Protein FAN (NSMAF), Homo sapiens

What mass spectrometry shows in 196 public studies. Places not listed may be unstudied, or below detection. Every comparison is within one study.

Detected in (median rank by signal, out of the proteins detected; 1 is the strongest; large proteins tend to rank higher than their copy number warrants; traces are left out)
  THP-1 macrophages (Homo sapiens with Vaccinia virus) — #910 of 7200 (1 study)
  trophectoderm-like cells — #1100 of 8600 (1 study)
  JJN-3 cells — #1500 of 8400 (1 study)
  KBM-7 cells — #1700 of 7500 (1 study)
  NALM-6 cells — #2400 of 8100 (1 study)
  THP-1 macrophages — #2300 of 5500 (7 studies, 850 to 3500)
  Panc 10.05 cells — #2300 of 5500 (1 study)
  TEX cells — #2500 of 6800 (1 study)
  NCI-H929 cells — #3000 of 8500 (1 study)
  MV4-11 cells — #2700 of 7000 (4 studies, 2300 to 4600)
  skeletal muscle — #2400 of 5100 (1 study)
  PL-21 cells — #2600 of 5700 (1 study)
  BT-549 cells — #3000 of 7500 (1 study)
  ME-1 cells — #2600 of 5800 (1 study)
  KG-1 cells — #2700 of 6000 (1 study)
  AML cells — #2900 of 6600 (1 study)
  mammary epithelial and breast cancer cell lines — #2300 of 4300 (1 study)
  mesangial cells — #2900 of 6800 (1 study)
  THP-1 cells — #2800 of 6000 (7 studies, 2100 to 4200)
  lymphoma cell lines — #3400 of 9100 (1 study)
  DU145 cells — #2800 of 6000 (1 study)
  neuroblastoma cells — #2300 of 3800 (1 study)
  LM2 cells — #3200 of 7400 (1 study)
  low-grade serous ovarian cancer cells — #2100 of 3400 (1 study)
  T cells — #2800 of 5400 (1 study)
  A549 cells (Homo sapiens with Simian adenovirus Y25 with Severe acute respiratory syndrome coronavirus 2) — #3000 of 6400 (1 study)
  HCCLM3 cells — #3000 of 5800 (1 study)
  OCI-AML5 cells — #3000 of 5900 (1 study)
  KG-1a cells — #3000 of 6000 (1 study)
  SK-MEL-147 cells — #3500 of 8000 (1 study)
  A549-ACE2 cells (Homo sapiens with Severe acute respiratory syndrome coronavirus 2) — #3200 of 6300 (1 study)
  Kasumi-1 cells — #2900 of 5000 (2 studies, 2100 to 3600)
  AsPC-1 cells — #3300 of 6700 (1 study)
  MOLM-13 cells — #3600 of 7600 (2 studies, 2600 to 4600)
  THP-1 cells (Homo sapiens with Semliki Forest virus) — #2900 of 4900 (1 study)
  colon goblet cells — #3400 of 6800 (1 study)
  RKO cells — #3200 of 5900 (1 study)
  D283 Med cells — #4100 of 9600 (1 study)
  PANC-1 cells — #3900 of 8400 (3 studies, 3700 to 4300)
  hTERT RPE-1 cells — #3700 of 7800 (2 studies, 3600 to 3900)
  SW1463 cells — #3900 of 8600 (1 study)
  MOLT-4 cells — #3200 of 5600 (2 studies, 3100 to 3200)
  EOL-1 cells — #3300 of 5900 (1 study)
  OCI-AML3 cells — #3000 of 5100 (2 studies, 2800 to 3300)
  colon organoids — #3700 of 7500 (1 study)
  NCI-H1568 cells — #3600 of 7200 (1 study)
  OCI-Ly1 cells — #3800 of 7900 (1 study)
  A549-ACE2 cells — #3400 of 6300 (1 study)
  osteoblasts — #3600 of 7100 (1 study)
  NCI-H2030 cells — #3900 of 7900 (1 study)
  MCF10A cells — #3700 of 7400 (3 studies, 2000 to 6000)
  HFFF2 cells — #3600 of 6700 (1 study)
  U937 cells — #3300 of 5800 (5 studies, 2000 to 4300)
  Jurkat cells — #3800 of 7500 (8 studies, middle half 3200 to 4500)
  MEL202 R625G-DEG cells — #4000 of 7900 (1 study)
  HEL92.1.7 cells — #3400 of 5800 (1 study)
  A673 cells — #3600 of 6300 (1 study)
  SKOV3-IP1 cells — #3600 of 6300 (1 study)
  HL-60 cells — #3500 of 5900 (1 study)
  K562 cells — #3900 of 7500 (7 studies, 3000 to 4500)
  HFFF-TERT fibroblasts (Homo sapiens with human cytomegalovirus) — #3500 of 5800 (1 study)
  colorectal cancer organoids — #3600 of 6400 (1 study)
  tonsil — #3200 of 5000 (1 study)
  U2OS cells — #4000 of 7600 (5 studies, 4000 to 6400)
  HFFF-TERT fibroblasts (Homo sapiens with Human betaherpesvirus 5) — #4100 of 7800 (1 study)
  bone marrow mesenchymal stem cells — #3900 of 7100 (1 study)
  HFFF2 cells (Homo sapiens with Human betaherpesvirus 5) — #3800 of 6800 (1 study)
  transplanted colon organoids — #3800 of 6700 (1 study)
  SIG-M5 cells — #3500 of 5800 (1 study)
  BLM cells — #4100 of 7700 (1 study)
  SK-MEL-2 cells — #4200 of 8000 (1 study)
  MM.1S cells — #3900 of 7000 (3 studies, 3400 to 4200)
  fibroblasts (Homo sapiens with human cytomegalovirus) — #3900 of 6600 (1 study)
  fibroblasts — #4100 of 7300 (1 study)
  mesenchymal stem cells — #4000 of 6900 (2 studies, 3100 to 4900)
  iPSC-derived microglia — #3900 of 6700 (2 studies, 3300 to 4600)
  SUM159PT cells — #3600 of 5600 (1 study)
  PLB-985 cells — #3700 of 5900 (1 study)
  Ewing sarcoma cells — #4100 of 7300 (1 study)
  MRC-5 cells (Homo sapiens with Simian adenovirus Y25 with Severe acute respiratory syndrome coronavirus 2) — #3700 of 5900 (1 study)
  skin fibroblasts — #4200 of 7300 (2 studies, 3000 to 5400)
  fibroblasts (Homo sapiens with Murine respirovirus) — #4200 of 7300 (1 study)
  MRC-5 cells — #3800 of 5900 (1 study)
  1BR3-hTERT cells — #4200 of 7400 (1 study)
  RS4;11 cells — #3700 of 5800 (1 study)
  OCI-AML2 cells — #3800 of 6100 (1 study)
  SCaBER cells — #3600 of 5400 (1 study)
  SW620 cells — #4400 of 7900 (1 study)
  A431 cells — #4400 of 7900 (1 study)
  giant cell tumor of bone cells — #4100 of 7000 (1 study)
  UM-UC-3 cells — #3600 of 5200 (1 study)
  embryonic stem cells — #4800 of 9000 (1 study)
  foreskin fibroblasts — #4800 of 9000 (1 study)
  U251 cells — #4100 of 6600 (2 studies, 3000 to 5200)
  osteosarcoma cells — #4300 of 7100 (1 study)
  pleura — #3800 of 5500 (1 study)
  urothelial cells — #4400 of 7500 (1 study)
  U1 cells (Homo sapiens with Human immunodeficiency virus 1) — #4100 of 6400 (1 study)
  urothelial cells (Homo sapiens with BK polyomavirus) — #4400 of 7500 (1 study)
  MIA PaCa-2 cells — #4500 of 7800 (2 studies, 3700 to 5400)
  MCF-7 cells — #4400 of 7400 (5 studies, 3300 to 4900)
  HAP1 cells — #4600 of 8100 (4 studies, 4400 to 5800)
  HCT116 cells — #4700 of 8300 (7 studies, 3900 to 5800)
  H1299 cells — #4500 of 7500 (2 studies, 4000 to 5000)
  PSN1 cells — #4900 of 8900 (1 study)
  BT-474 cells — #4600 of 7700 (2 studies, 3900 to 5300)
  monocyte-derived macrophages — #4000 of 5700 (1 study)
  A375 cells — #5000 of 9000 (1 study)
  MFM223 and MDA-MB-231 cells — #4400 of 6900 (1 study)
  HMC3 cells — #4800 of 8200 (1 study)
  dermal fibroblasts — #4200 of 6100 (4 studies, 3800 to 5000)
  TIG-3 cells — #4300 of 6700 (1 study)
  K029A cells — #4300 of 6600 (1 study)
  renal proximal tubular epithelial cells (Homo sapiens with BK polyomavirus) — #4700 of 7500 (1 study)
  SW480 cells — #4800 of 7900 (3 studies, 4600 to 6000)
  CD34+ hematopoietic stem/progenitor cells — #4500 of 7000 (1 study)
  HepG2 cells — #5100 of 8900 (2 studies, 3900 to 6300)
  kidney tubular epithelial cells — #5200 of 9200 (1 study)
  NCI-H1975 cells — #4800 of 7900 (1 study)
  umbilical vein endothelial cells — #4400 of 6500 (1 study)
  HaCaT cells (Homo sapiens with Human alphaherpesvirus 1) — #4400 of 6600 (1 study)
  cholangiocytes — #4800 of 7500 (1 study)
  renal proximal tubular epithelial cells — #4800 of 7500 (1 study)
  CD8+ CAR-T cells — #4400 of 6400 (1 study)
  SH-SY5Y cells — #5400 of 9400 (3 studies, 5200 to 6400)
  COR-L24 cells — #5200 of 8500 (1 study)
  H460 cells — #4500 of 6500 (1 study)
  LS1034 cells — #5000 of 7900 (1 study)
  SK-N-BE(2) cells — #4900 of 7600 (1 study)
  colorectal tumor — #5700 of 10000 (1 study)
  OV81.2 cells — #4800 of 7200 (1 study)
  LPS141 cells — #4600 of 6600 (1 study)
  LS180 cells — #6000 of 11000 (1 study)
  iPSC-derived macrophages — #5500 of 9100 (1 study)
  lentoid bodies — #5400 of 8700 (1 study)
  BE(2)-C cells — #5000 of 7400 (1 study)
  A549 cells — #5200 of 8100 (6 studies, 3100 to 5600)
  microglia — #4900 of 7200 (1 study)
  mobilized peripheral blood CD34+ cells — #5300 of 8300 (1 study)
  LP-1 cells — #5300 of 8100 (1 study)
  MDA-MB-468 cells — #6100 of 11000 (1 study)
  ARPE-19 cells — #5300 of 8300 (1 study)
  MEG-01 cells — #5100 of 7400 (1 study)
  SEM cells — #5300 of 8100 (1 study)
  Huh7 cells — #6200 of 11000 (1 study)
  cancer cell lines — #5100 of 7300 (1 study)
  melanoma cells — #5200 of 7400 (1 study)
  leukemic stem/progenitor cells — #5300 of 7800 (1 study)
  MDA-MB-231 cells — #5800 of 9500 (2 studies, 5800 to 5900)
  embryoid bodies — #5900 of 9500 (1 study)
  T-ALL cells — #5200 of 7500 (1 study)
  A549 cells (Homo sapiens with Influenza A virus) — #5700 of 8800 (2 studies, 5500 to 5900)
  OPM-2 cells — #5500 of 8100 (1 study)
  1321N1 cells — #6300 of 11000 (1 study)
  induced pluripotent stem cells — #5500 of 8000 (4 studies, 4600 to 5700)
  SK-MEL-28 cells — #6500 of 11000 (1 study)
  HEK293 cells — #6000 of 9000 (5 studies, 2800 to 6800)
  HT-1080 cells — #6100 of 8900 (1 study)
  HEK293T cells — #6400 of 9600 (3 studies, 5400 to 6600)
  NCI-H660 cells — #6400 of 9500 (1 study)

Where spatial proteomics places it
  cytosol, including cytoskeleton — MCF7 cells, U251 cells
  cytosol — HEK293 cells, SGBS preadipocytes

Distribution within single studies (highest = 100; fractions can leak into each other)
  BT-549 cells 100, MCF7 cells 80, HCC1954 cells 79, LCC2 cells 78, down to HCC70 cells 38
  HCC2157 cells 100, BT-549 cells 86, HCC1599 cells 73, MDA-MB-231 cells 68, down to MDA-MB-468 cells 50
  MOLM-13 cells 100, ME-1 cells 98, PL-21 cells 97, KG-1 cells 91, down to SET-2 cells 10
  RPE1 cells 100, HCT116 cells 92, U2OS cells 92, HEK293T cells 55
  LPS141 cells 100, Jurkat cells 96, SK-MEL-147 cells 86, NCI-H2030 cells 73, down to NCI-H1975 cells 42
  Panc 10.05 cells 100, AsPC-1 cells 56, MIA PaCa-2 cells 21, PANC-1 cells 17, down to HPAC cells 6

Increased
  CR-1-31-B (10 nM, 36 h) vs DMSO [BRAF-inhibitor-resistant human A375R melanoma cells selected with PLX4032]: 1.7-fold (n=4)
  SARS-CoV-2 infection (24 h) vs mock [human Calu-3 cells]: 1.3-fold (n=3)
  conversion into adipocyte-like cells vs non-converted fibroblasts [normal human dermal fibroblasts cultured in vitro]: 5.1-fold (n=6)
  rosiglitazone vs solvent control [adipocytes differentiated in culture from stromal vascular fraction cells of human subcutaneous adipose tissue]: 1.5-fold (n=7)
  TM9SF2 knockdown vs non-targeting shRNA control [human H460 lung cancer cells]: 1.5-fold (n=3)
  ATG12 knockout vs wild type [human H9 embryonic stem cell-derived induced neurons at day 20 of differentiation]: 1.6-fold (n=4)
  10 µM TBBPA vs DMSO (8 days) [in vitro differentiated human SGBS adipocytes]: 2.2-fold (n=4)
  10 µM TCBPA vs DMSO (8 days) [in vitro differentiated human SGBS adipocytes]: 2-fold (n=4)

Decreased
  BRAF-inhibitor-resistant A375R vs parental A375, both DMSO-treated [BRAF-inhibitor-resistant human A375R melanoma cells selected with PLX4032 vs human A375 melanoma cells]: 2.1-fold (n=4)
  DZNep vs vehicle, SARS-CoV-2 infected [human A549-ACE2 cells]: quantified only in SARS-CoV-2 vehicle (n=4)
  EBV infection (4 days) vs uninfected [primary B cells isolated from human peripheral blood and cultured]: 1.4-fold (n=3)
  EBV infection (7 days) vs uninfected [primary B cells isolated from human peripheral blood and cultured]: 1.6-fold (n=3)
  EBV infection (14 days) vs uninfected [primary B cells isolated from human peripheral blood and cultured]: 1.7-fold (n=3)
  EBV infection (28 days) vs uninfected [primary B cells isolated from human peripheral blood and cultured]: 1.5-fold (n=3)
  cortical organoids (IDMA medium) vs undifferentiated iPSCs [10-week cortical organoids differentiated from human induced pluripotent stem cells vs human induced pluripotent stem cells (UCLiOO017-A-1 line)]: quantified only in iPSC (n=3)
  5 µM FRB56 vs untreated [patient-derived GNS166 glioma stem cells cultured as adherent neural stem cell cultures]: 1.8-fold (n=4)
  gefitinib-resistant HCC827/GR vs parental HCC827 [human HCC827 lung adenocarcinoma cells]: 2-fold (n=3)
  CB039 (24 h) vs DMSO [human HCT-116 colon cancer cells]: 1.7-fold (n=4)
  PHD2 and GSTP1 double knockout vs control [human HT29 colorectal cancer cells]: 1.5-fold (n=3)
  Inflachromene (5 days) vs untreated [proliferative early-passage human IMR90 lung fibroblasts]: 1.5-fold (n=3)
  day 8 vs day 0 of neuronal differentiation [H9 human embryonic stem cells differentiating into induced neurons by NGN2 induction]: 1.4-fold (n=2)
  day 10 vs day 0 of neuronal differentiation [H9 human embryonic stem cells differentiating into induced neurons by NGN2 induction]: 1.5-fold (n=2)
  day 12 vs day 0 of neuronal differentiation [H9 human embryonic stem cells differentiating into induced neurons by NGN2 induction]: 1.6-fold (n=2)
  day 14 of neuronal induction vs undifferentiated iPSCs [human iPSC-derived cells carrying doxycycline-inducible NGN2, cultured feeder-free]: 2.8-fold (n=3)
  iPSC 201B7 vs parental dermal fibroblasts [human induced pluripotent stem cells 201B7 vs human dermal fibroblasts HDF1388 in culture]: 2.3-fold (n=3)
  day 7 of neuronal differentiation vs undifferentiated iPSCs [human KOLF2.1J iPSCs differentiated into neurons in culture]: 2.6-fold (n=5)
  day 4 of differentiation vs day 0 iPSCs [human Ff-I01 iPSCs differentiated into hepatocyte-like cells in 2D culture]: 1.9-fold (n=2)
  day 7 of differentiation vs day 0 iPSCs [human Ff-I01 iPSCs differentiated into hepatocyte-like cells in 2D culture]: 2.2-fold (n=3)
  day 17 of differentiation vs day 0 iPSCs [human Ff-I01 iPSCs differentiated into hepatocyte-like cells in 2D culture]: 5.1-fold (n=2)
  day 21 of differentiation vs day 0 iPSCs [human Ff-I01 iPSCs differentiated into hepatocyte-like cells in 2D culture]: 5-fold (n=3)
  chronic BRAF-inhibitor resistant vs parental, both DMSO-treated [human K029A melanoma cells]: 1.4-fold (n=3)
  doxycycline-induced EWSR1-FLI1 knockdown vs untreated [human MHH-ES-1 Ewing sarcoma cells with doxycycline-inducible EWSR1-FLI1 shRNA]: 430-fold (n=3)
  5 uM brequinar (24 h) vs DMSO [human PaTu-8902 pancreatic cancer cells]: 1.6-fold (n=3)
  500 nM brequinar (7 days) vs DMSO [human PaTu-8902 pancreatic cancer cells]: 1.6-fold (n=3)
  5 uM brequinar (7 days) vs DMSO [human PaTu-8902 pancreatic cancer cells]: 1.9-fold (n=3)
  day 3 vs day 0 of neuronal induction, 2D culture [human ReNcell neural stem cells differentiated into neurons]: 1.5-fold (n=2)
  day 8 vs day 0 of neuronal induction, 2D culture [human ReNcell neural stem cells differentiated into neurons]: 1.9-fold (n=2)
  day 18 vs day 0 of neuronal induction, 2D culture [human ReNcell neural stem cells differentiated into neurons]: 2.3-fold (n=2)
  day 3 vs day 0 of neuronal induction, 3D culture [human ReNcell neural stem cells differentiated into neurons]: 1.7-fold (n=2); this study has 2 more such comparisons
  doxycycline-induced EWSR1-FLI1 knockdown vs untreated [human SK-ES-1 Ewing sarcoma cells with doxycycline-inducible EWSR1-FLI1 shRNA]: 1.7-fold (n=3)
  MZ1-resistant vs parental [human SUM159 breast cancer cells]: 2-fold (n=4)
  10 µM L41 (72 h) vs untreated [human U251 glioblastoma cells]: 1.7-fold (n=3)
  temozolomide for 6 days vs untreated [human U251 glioblastoma cells under continuous temozolomide treatment]: 1.9-fold (n=5)

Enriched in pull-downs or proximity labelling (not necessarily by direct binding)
  FLAG-GABARAPL1 pull-down vs control [anti-FLAG pull-downs from human HEK293T cells]: quantified only in GABARAPL1 WT (n=2)
  APEX2-LC3B pull-down vs APEX2 alone [streptavidin pull-downs from VPS37A knockout human U-2 OS cells expressing FLAG-APEX2, starved for 90 min]: quantified only in APEX2-LC3B (n=3)
  APEX2-ULK1 wild type vs APEX2 alone, both tethered to mitochondria [APEX2 proximity-labelling streptavidin pull-downs from human U2OS Flp-In T-REx cells expressing mitochondria-anchored FRB-FIS1]: quantified only in ULK1 wild-type (n=3)

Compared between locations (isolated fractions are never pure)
  nucleus vs cytosol, resting cells [Homo sapiens CD4+ T cells]: 3.9-fold lower (n=3)
  membrane/organelle fraction vs cytosol, resting cells [Homo sapiens CD4+ T cells]: 3-fold lower (n=3)
  foreskin fibroblasts vs HS980 embryonic stem cells [Homo sapiens]: 1.3-fold higher (n=3)
  nucleus vs cytosol [human neural stem cells]: 2.2-fold higher (n=4)